Saccharomyces cerevisiae Putative uncharacterized oxidoreductase YGL039W (YGL039W) [P53183]

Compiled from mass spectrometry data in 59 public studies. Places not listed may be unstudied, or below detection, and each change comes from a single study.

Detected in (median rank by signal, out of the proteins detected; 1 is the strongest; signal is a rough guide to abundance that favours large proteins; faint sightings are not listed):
cultured cells: no. 1200 of 3400 (57 studies, middle half 950 to 1600)

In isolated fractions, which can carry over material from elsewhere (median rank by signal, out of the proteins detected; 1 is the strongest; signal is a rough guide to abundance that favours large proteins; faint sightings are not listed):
cultured cells, soluble fraction: no. 580 of 2700 (1 study)
cultured cells, cytosol: no. 710 of 2600 (1 study)

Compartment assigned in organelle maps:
cytosol: yeast cells

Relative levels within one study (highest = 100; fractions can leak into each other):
fractions of cultured cells: cytosol 100, 24,000 g pellet 6, 12,000 g pellet 5, 3,000 g pellet 4, down to 6,000 g pellet 4

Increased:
Saccharomyces cerevisiae P1 strain colonies grown 4 days on GMA medium; psr1 psr2 double deletion vs wild type: 1.7× (n=3)
BY4741 yeast cells; NatB catalytic subunit (naa20) knockout vs wild type, both in synthetic complete medium at 30 °C: 1.6× (n=4)
Saccharomyces cerevisiae cells grown in synthetic complete glucose medium; ups1Δ vs wild type: 1.6× (n=4)
Saccharomyces cerevisiae cells; 42 °C for 60 min vs 25 °C, wild type: 2× (n=3)
Saccharomyces cerevisiae cells; 37 °C for 60 min vs 25 °C, Hsf1-depleted Msn2/4-deleted cells: 2× (n=3)
Saccharomyces cerevisiae cells; Hsf1 depletion with Msn2/Msn4 deletion vs wild type, at 37 °C for 60 min: 3.2× (n=3)
Saccharomyces cerevisiae anchor-away strain cells; 42 °C for 30 min vs 25 °C, control strain: 1.8× (n=3)
Saccharomyces cerevisiae anchor-away strain cells; Hsf1 depletion with Msn2/Msn4 deletion vs control strain, at 37 °C for 30 min: 1.9× (n=3)
whole-cell homogenate of Saccharomyces cerevisiae (strain SSY122) cells grown in SCD medium; 8 mM DTT (2 h) vs untreated: 2.8× (n=3)

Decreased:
soluble fraction of Saccharomyces cerevisiae cultures; 42 °C for 30 min vs 25 °C: 3.1× (n=6)
soluble fraction of Saccharomyces cerevisiae cultures; 46 °C for 10 min vs 25 °C: 5.3× (n=3)
soluble fraction of Saccharomyces cerevisiae cultures; 46 °C for 30 min vs 25 °C: 29× (n=3)
Saccharomyces cerevisiae BY4741 cells grown in YPD; 41°C for 4 h vs 25°C, in wild-type: 4.9× (n=3)
Saccharomyces cerevisiae BY4741 cells; 2 h glycerol at 37°C vs glucose, wild type: 1.5× (n=4)
Saccharomyces cerevisiae cells; ethanol vs glucose as carbon source, wild type: 4× (n=4)